Macaca fascicularis DYNC1I2 (Dynein cytoplasmic 1 intermediate chain 2) [A0A2K5WRP0]

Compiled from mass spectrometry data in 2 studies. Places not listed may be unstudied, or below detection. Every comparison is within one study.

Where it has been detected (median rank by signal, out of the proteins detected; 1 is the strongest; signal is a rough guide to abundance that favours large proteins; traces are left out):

- spinal cord: #690 of 5200 (1 study)
- cerebral cortex: #730 of 5300 (1 study)

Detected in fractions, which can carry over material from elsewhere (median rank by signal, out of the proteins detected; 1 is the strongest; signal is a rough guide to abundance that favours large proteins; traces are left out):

- cerebral cortex, synaptosomes: #860 of 7900 (1 study)